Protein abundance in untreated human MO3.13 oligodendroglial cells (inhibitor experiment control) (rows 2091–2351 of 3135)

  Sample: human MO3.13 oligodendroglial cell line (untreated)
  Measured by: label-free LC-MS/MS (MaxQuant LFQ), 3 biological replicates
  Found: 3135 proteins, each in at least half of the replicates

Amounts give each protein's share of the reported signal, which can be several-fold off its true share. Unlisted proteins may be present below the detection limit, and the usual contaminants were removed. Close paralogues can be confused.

rank	symbol	name	share (ppm)	seen_in
2091	TBRG4	FAST kinase domain-containing protein 4	32	2/3
2092	NCLN	BOS complex subunit NCLN	32	3/3
2093	GOLGA2	Golgin subfamily A member 2	32	3/3
2094	TNS3	Tensin-3	32	3/3
2095	SDK2	Protein sidekick-2	32	3/3
2096	LSM14A	Protein LSM14 homolog A	32	3/3
2097	FAR1	Fatty acyl-CoA reductase 1	32	3/3
2098	MRPS2	Small ribosomal subunit protein uS2m	32	3/3
2099	KDM3B	Lysine-specific demethylase 3B	32	3/3
2100	WDR36	WD repeat-containing protein 36	32	3/3
2101	ANTXR1	Anthrax toxin receptor 1	32	3/3
2102	EPN1	Epsin-1	32	3/3
2103	VPS4B	Vacuolar protein sorting-associated protein 4B	32	3/3
2104	ATP5MK	ATP synthase F(0) complex subunit k, mitochondrial	32	3/3
2105	EXOSC6	Exosome complex component MTR3	32	3/3
2106	CHD7	Chromodomain-helicase-DNA-binding protein 7	32	3/3
2107	DHX57	Putative ATP-dependent RNA helicase DHX57	32	3/3
2108	DLGAP5	Disks large-associated protein 5	32	3/3
2109	POLR2E	DNA-directed RNA polymerases I, II, and III subunit RPABC1	32	3/3
2110	MKLN1	Muskelin	32	3/3
2111	NUP214	Nuclear pore complex protein Nup214	32	3/3
2112	AUP1	Lipid droplet-regulating VLDL assembly factor AUP1	32	3/3
2113	TIMELESS	Protein timeless homolog	32	3/3
2114	PPIL4	Peptidyl-prolyl cis-trans isomerase-like 4	32	3/3
2115	THYN1	Thymocyte nuclear protein 1	32	3/3
2116	PON2	Serum paraoxonase/arylesterase 2	32	3/3
2117	NHP2	H/ACA ribonucleoprotein complex subunit 2	32	3/3
2118	TPBG	Trophoblast glycoprotein	32	3/3
2119	SYMPK	Symplekin	31	3/3
2120	ADD1	Alpha-adducin	31	3/3
2121	VPS45	Vacuolar protein sorting-associated protein 45	31	3/3
2122	TP53RK	EKC/KEOPS complex subunit TP53RK	31	3/3
2123	HSPA13	Heat shock 70 kDa protein 13	31	3/3
2124	NCKAP1	Nck-associated protein 1	31	3/3
2125	ATP1B1	Sodium/potassium-transporting ATPase subunit beta-1	31	3/3
2126	CNOT7	CCR4-NOT transcription complex subunit 7	31	3/3
2127	NDUFA10	NADH dehydrogenase [ubiquinone] 1 alpha subcomplex subunit 10, mitochondrial	31	3/3
2128	NCBP2	Nuclear cap-binding protein subunit 2	31	3/3
2129	EXOSC3	Exosome complex component RRP40	31	3/3
2130	IMP4	U3 small nucleolar ribonucleoprotein protein IMP4	31	3/3
2131	GEMIN5	Gem-associated protein 5	31	3/3
2132	SGCD	Delta-sarcoglycan	31	3/3
2133	MRPL43	Large ribosomal subunit protein mL43	31	3/3
2134	LAMB2	Laminin subunit beta-2	31	3/3
2135	GCDH	Glutaryl-CoA dehydrogenase, mitochondrial	31	3/3
2136	ZC3H7B	Zinc finger CCCH domain-containing protein 7B	31	3/3
2137	TMED2	Transmembrane emp24 domain-containing protein 2	31	2/3
2138	NOC3L	Nucleolar complex protein 3 homolog	31	3/3
2139	MYO1C	Unconventional myosin-Ic	31	3/3
2140	WASL	Actin nucleation-promoting factor WASL	30	3/3
2141	NUP62	Nuclear pore glycoprotein p62	30	3/3
2142	MAP1B	Microtubule-associated protein 1B	30	3/3
2143	PPP1CC	Serine/threonine-protein phosphatase PP1-gamma catalytic subunit	30	3/3
2144	NUP54	Nucleoporin p54	30	3/3
2145	NDE1/NDEL1	Nuclear distribution protein nudE homolog 1	30	3/3
2146	PALMD	Palmdelphin	30	3/3
2147	TRNT1	CCA tRNA nucleotidyltransferase 1, mitochondrial	30	3/3
2148	CUL5	Cullin-5	30	3/3
2149	DNAJB6	DnaJ homolog subfamily B member 6	30	3/3
2150	DIABLO	Diablo IAP-binding mitochondrial protein	30	3/3
2151	GTF3C4	General transcription factor 3C polypeptide 4	30	3/3
2152	SEC63	Translocation protein SEC63 homolog	30	3/3
2153	NNMT	Nicotinamide N-methyltransferase	30	3/3
2154	DCAF13	DDB1- and CUL4-associated factor 13	30	3/3
2155	CCNB1	G2/mitotic-specific cyclin-B1	30	3/3
2156	MRPL11	Large ribosomal subunit protein uL11m	30	3/3
2157	QTRT1	Queuine tRNA-ribosyltransferase catalytic subunit 1	30	3/3
2158	PCYT1A/PCYT1B	Choline-phosphate cytidylyltransferase A	30	3/3
2159	SORT1	Sortilin	30	3/3
2160	BID	BH3-interacting domain death agonist	30	3/3
2161	SRSF3	Serine/arginine-rich splicing factor 3	30	3/3
2162	PNMA1	Paraneoplastic antigen Ma1	30	3/3
2163	CD59	CD59 glycoprotein	30	3/3
2164	ITCH	E3 ubiquitin-protein ligase Itchy homolog	30	3/3
2165	GALM	Galactose mutarotase	30	3/3
2166	LARP7	La-related protein 7	30	3/3
2167	RANBP3	Ran-binding protein 3	30	3/3
2168	RPL32	Large ribosomal subunit protein eL32	29	3/3
2169	RIOX2	Ribosomal oxygenase 2	29	3/3
2170	PRRC2A	Protein PRRC2A	29	3/3
2171	RHOG	Rho-related GTP-binding protein RhoG	29	3/3
2172	MRPL46	Large ribosomal subunit protein mL46	29	3/3
2173	STAG1	Cohesin subunit SA-1	29	3/3
2174	ARFGAP3	ADP-ribosylation factor GTPase-activating protein 3	29	3/3
2175	DYNLT1	Dynein light chain Tctex-type 1	29	3/3
2176	CD320	CD320 antigen	29	3/3
2177	NT5C3A	Cytosolic 5'-nucleotidase 3A	29	3/3
2178	LRWD1	Leucine-rich repeat and WD repeat-containing protein 1	29	3/3
2179	LSM1	U6 snRNA-associated Sm-like protein LSm1	29	3/3
2180	SULT1A1/SULT1A2	Sulfotransferase 1A1	29	3/3
2181	LZIC	Protein LZIC	29	3/3
2182	FMR1	Fragile X messenger ribonucleoprotein 1	29	3/3
2183	NEK7	Serine/threonine-protein kinase Nek7	29	3/3
2184	PBXIP1	Pre-B-cell leukemia transcription factor-interacting protein 1	29	3/3
2185	ME2	NAD-dependent malic enzyme, mitochondrial	29	3/3
2186	DDX54	ATP-dependent RNA helicase DDX54	29	3/3
2187	CASP7	Caspase-7	28	3/3
2188	CHMP7	Charged multivesicular body protein 7	28	3/3
2189	MRPL47	Large ribosomal subunit protein uL29m	28	3/3
2190	DBR1	Lariat debranching enzyme	28	3/3
2191	IDH3B	Isocitrate dehydrogenase [NAD] subunit beta, mitochondrial	28	3/3
2192	PPP1R10	Serine/threonine-protein phosphatase 1 regulatory subunit 10	28	3/3
2193	MAGED1	Melanoma-associated antigen D1	28	3/3
2194	VPS26B	Vacuolar protein sorting-associated protein 26B	28	3/3
2195	BDH1	D-beta-hydroxybutyrate dehydrogenase, mitochondrial	28	3/3
2196	NEU1	Sialidase-1	28	3/3
2197	SKIC2	Superkiller complex protein 2	28	3/3
2198	CHCHD3	MICOS complex subunit MIC19	28	3/3
2199	UNC45B	Protein unc-45 homolog B	28	3/3
2200	TBCC	Tubulin-specific chaperone C	28	3/3
2201	NAGLU	Alpha-N-acetylglucosaminidase	28	3/3
2202	DDX51	ATP-dependent RNA helicase DDX51	28	2/3
2203	QTRT2	Queuine tRNA-ribosyltransferase accessory subunit 2	28	3/3
2204	ATG3	Ubiquitin-like-conjugating enzyme ATG3	28	2/3
2205	CTCF	Transcriptional repressor CTCF	28	3/3
2206	GIGYF2	GRB10-interacting GYF protein 2	28	3/3
2207	CDC40	Pre-mRNA-processing factor 17	28	3/3
2208	MRPS35	Small ribosomal subunit protein mS35	28	3/3
2209	GGCX	Vitamin K-dependent gamma-carboxylase	28	3/3
2210	WDFY1	WD repeat and FYVE domain-containing protein 1	28	3/3
2211	NELFE	Negative elongation factor E	28	3/3
2212	PPP4R2	Serine/threonine-protein phosphatase 4 regulatory subunit 2	28	3/3
2213	SYNPO2	Synaptopodin-2	28	3/3
2214	GLRX5	Glutaredoxin-related protein 5, mitochondrial	27	3/3
2215	OSBP	Oxysterol-binding protein 1	27	3/3
2216	EPDR1	Mammalian ependymin-related protein 1	27	3/3
2217	GRSF1	G-rich sequence factor 1	27	3/3
2218	RELA	Transcription factor p65	27	3/3
2219	MTHFD2	Bifunctional methylenetetrahydrofolate dehydrogenase/cyclohydrolase, mitochondrial	27	3/3
2220	TMEM263	Transmembrane protein 263	27	3/3
2221	HDHD5	Haloacid dehalogenase-like hydrolase domain-containing 5	27	3/3
2222	PNPO	Pyridoxine-5'-phosphate oxidase	27	2/3
2223	OSBPL8	Oxysterol-binding protein-related protein 8	27	3/3
2224	CCAR1	Cell division cycle and apoptosis regulator protein 1	27	3/3
2225	RWDD4	RWD domain-containing protein 4	27	3/3
2226	MAPK9	Mitogen-activated protein kinase 9	27	3/3
2227	MMS19	MMS19 nucleotide excision repair protein homolog	27	3/3
2228	RIMOC1	RAB7A-interacting MON1-CCZ1 complex subunit 1	27	3/3
2229	RIPOR1	Rho family-interacting cell polarization regulator 1	27	3/3
2230	USP48	Ubiquitin carboxyl-terminal hydrolase 48	27	3/3
2231	PTP4A2/PTP4A1	Protein tyrosine phosphatase type IVA 2	27	3/3
2232	POLR1B	DNA-directed RNA polymerase I subunit RPA2	27	3/3
2233	ABHD10	Palmitoyl-protein thioesterase ABHD10, mitochondrial	27	3/3
2234	CALD1	Caldesmon	27	3/3
2235	SDF2L1	Stromal cell-derived factor 2-like protein 1	27	3/3
2236	COL19A1	Collagen alpha-1(XIX) chain	27	3/3
2237	MAP4K5	Mitogen-activated protein kinase kinase kinase kinase 5	27	3/3
2238	NCK1	SH2/SH3 adapter protein NCK1	27	3/3
2239	VPS33A	Vacuolar protein sorting-associated protein 33A	27	3/3
2240	RNASEH2B	Ribonuclease H2 subunit B	27	3/3
2241	URB2	Unhealthy ribosome biogenesis protein 2 homolog	27	3/3
2242	NFKB1	Nuclear factor NF-kappa-B p105 subunit	27	3/3
2243	GTF2E1	General transcription factor IIE subunit 1	27	3/3
2244	NOP9	Nucleolar protein 9	27	3/3
2245	CHMP4B	Charged multivesicular body protein 4b	27	3/3
2246	NUDT15	Nucleotide triphosphate diphosphatase NUDT15	27	3/3
2247	PDE6D	Retinal rod rhodopsin-sensitive cGMP 3',5'-cyclic phosphodiesterase subunit delta	27	3/3
2248	PWP2	Periodic tryptophan protein 2 homolog	27	3/3
2249	EP300	Histone acetyltransferase p300	27	3/3
2250	RBM15B	Putative RNA-binding protein 15B	27	3/3
2251	ARAP1	Arf-GAP with Rho-GAP domain, ANK repeat and PH domain-containing protein 1	27	3/3
2252	WASHC5	WASH complex subunit 5	27	3/3
2253	SERPINB6	Serpin B6	27	3/3
2254	TOP2B	DNA topoisomerase 2-beta	27	3/3
2255	CCND3	G1/S-specific cyclin-D3	27	3/3
2256	RAB3GAP1	Rab3 GTPase-activating protein catalytic subunit	27	3/3
2257	MPI	Mannose-6-phosphate isomerase	27	3/3
2258	STAG2	Cohesin subunit SA-2	27	3/3
2259	TRAPPC3	Trafficking protein particle complex subunit 3	27	2/3
2260	GMFB	Glia maturation factor beta	26	3/3
2261	AGFG1	Arf-GAP domain and FG repeat-containing protein 1	26	3/3
2262	PALS2	Protein PALS2	26	3/3
2263	MRPS30	Large ribosomal subunit protein mL65	26	3/3
2264	ZPR1	Zinc finger protein ZPR1	26	3/3
2265	PRKCD	Protein kinase C delta type	26	3/3
2266	MRPS7	Small ribosomal subunit protein uS7m	26	3/3
2267	DEK	Protein DEK	26	3/3
2268	DNAJC13	DnaJ homolog subfamily C member 13	26	3/3
2269	SYAP1	Synapse-associated protein 1	26	3/3
2270	MORF4L2	Mortality factor 4-like protein 2	26	3/3
2271	UBA5	Ubiquitin-like modifier-activating enzyme 5	26	3/3
2272	EXOC7	Exocyst complex component 7	26	3/3
2273	PPIL1	Peptidyl-prolyl cis-trans isomerase-like 1	26	3/3
2274	LRP1	Prolow-density lipoprotein receptor-related protein 1	26	3/3
2275	KIF1A	Kinesin-like protein KIF1A	26	3/3
2276	STK4	Serine/threonine-protein kinase 4	26	3/3
2277	UBE4B	Ubiquitin conjugation factor E4 B	26	3/3
2278	MRPS31	Small ribosomal subunit protein mS31	26	3/3
2279	PTBP2	Polypyrimidine tract-binding protein 2	26	3/3
2280	GRPEL1	GrpE protein homolog 1, mitochondrial	26	2/3
2281	CLCN5	H(+)/Cl(-) exchange transporter 5	26	3/3
2282	HEATR3	HEAT repeat-containing protein 3	26	3/3
2283	MYL6B	Myosin light chain 6B	26	3/3
2284	MEGF10	Multiple epidermal growth factor-like domains protein 10	26	3/3
2285	MAP2K4	Dual specificity mitogen-activated protein kinase kinase 4	26	3/3
2286	LPP	Lipoma-preferred partner	26	3/3
2287	USP19	Ubiquitin carboxyl-terminal hydrolase 19	25	3/3
2288	EHD2	EH domain-containing protein 2	25	3/3
2289	UTP15	U3 small nucleolar RNA-associated protein 15 homolog	25	3/3
2290	ATP6V0A1	V-type proton ATPase 116 kDa subunit a 1	25	3/3
2291	GSTM2	Glutathione S-transferase Mu 2	25	3/3
2292	PLXNA1	Plexin-A1	25	3/3
2293	CCDC22	Coiled-coil domain-containing protein 22	25	3/3
2294	EXOC3L2	Exocyst complex component 3-like protein 2	25	3/3
2295	PITPNA	Phosphatidylinositol transfer protein alpha isoform	25	3/3
2296	PSMD9	26S proteasome non-ATPase regulatory subunit 9	25	3/3
2297	CNOT3	CCR4-NOT transcription complex subunit 3	25	3/3
2298	PDXDC1	Pyridoxal-dependent decarboxylase domain-containing protein 1	25	3/3
2299	UBE2Z	Ubiquitin-conjugating enzyme E2 Z	25	3/3
2300	RNF220	E3 ubiquitin-protein ligase RNF220	25	2/3
2301	ME1	NADP-dependent malic enzyme	25	3/3
2302	ATP5MG	ATP synthase F(0) complex subunit g, mitochondrial	25	3/3
2303	PLK1	Serine/threonine-protein kinase PLK1	25	3/3
2304	TAMM41	Phosphatidate cytidylyltransferase, mitochondrial	25	3/3
2305	AAR2	Protein AAR2 homolog	25	3/3
2306	PDIA5	Protein disulfide-isomerase A5	25	3/3
2307	PHIP	PH-interacting protein	25	3/3
2308	SUZ12	Polycomb protein SUZ12	25	3/3
2309	NNT	NAD(P) transhydrogenase, mitochondrial	25	3/3
2310	CDC20	Cell division cycle protein 20 homolog	25	3/3
2311	SRBD1	S1 RNA-binding domain-containing protein 1	25	3/3
2312	TBP/TBPL2	TATA-box-binding protein	25	3/3
2313	GLMN	Glomulin	25	3/3
2314	INTS13	Integrator complex subunit 13	25	3/3
2315	PRKCA	Protein kinase C alpha type	25	3/3
2316	LEMD3	Inner nuclear membrane protein Man1	25	3/3
2317	PRC1	Protein regulator of cytokinesis 1	24	2/3
2318	UBQLN2	Ubiquilin-2	24	3/3
2319	HDAC7	Histone deacetylase 7	24	3/3
2320	DCUN1D1	DCN1-like protein 1	24	3/3
2321	HCCS	Holocytochrome c-type synthase	24	3/3
2322	HEBP2	Heme-binding protein 2	24	3/3
2323	GNL3L	Guanine nucleotide-binding protein-like 3-like protein	24	3/3
2324	RUFY1	RUN and FYVE domain-containing protein 1	24	3/3
2325	DCTN5	Dynactin subunit 5	24	3/3
2326	ANLN	Anillin	24	3/3
2327	GAPVD1	GTPase-activating protein and VPS9 domain-containing protein 1	24	3/3
2328	ATP6V1H	V-type proton ATPase subunit H	24	3/3
2329	IFIT5	Interferon-induced protein with tetratricopeptide repeats 5	24	3/3
2330	GYS1	Glycogen [starch] synthase, muscle	24	2/3
2331	GATD3	Glutamine amidotransferase-like class 1 domain-containing protein 3, mitochondrial	24	3/3
2332	GNB4	Guanine nucleotide-binding protein subunit beta-4	24	3/3
2333	SYNJ2BP	Synaptojanin-2-binding protein	24	3/3
2334	ELAVL2/ELAVL4	ELAV-like protein 2	24	3/3
2335	PRKCI	Protein kinase C iota type	24	3/3
2336	FAHD1	Oxaloacetate tautomerase FAHD1, mitochondrial	24	3/3
2337	STMN1	Stathmin	24	3/3
2338	PIK3R4	Phosphoinositide 3-kinase regulatory subunit 4	24	3/3
2339	MGME1	Mitochondrial genome maintenance exonuclease 1	24	3/3
2340	SUB1	Activated RNA polymerase II transcriptional coactivator p15	24	3/3
2341	MYO9B	Unconventional myosin-IXb	24	3/3
2342	DUSP12	Dual specificity protein phosphatase 12	24	3/3
2343	SCYL2	SCY1-like protein 2	23	3/3
2344	WDHD1	WD repeat and HMG-box DNA-binding protein 1	23	3/3
2345	SLFN5	Schlafen family member 5	23	3/3
2346	GPAA1	GPI-anchor transamidase component GPAA1	23	3/3
2347	RPS26/RPS26P11	Small ribosomal subunit protein eS26	23	3/3
2348	ADGRL2	Adhesion G protein-coupled receptor L2	23	3/3
2349	LSM8	U6 snRNA-associated Sm-like protein LSm8	23	3/3
2350	MEAK7	MTOR-associated protein MEAK7	23	3/3
2351	PTPRF	Receptor-type tyrosine-protein phosphatase F	23	3/3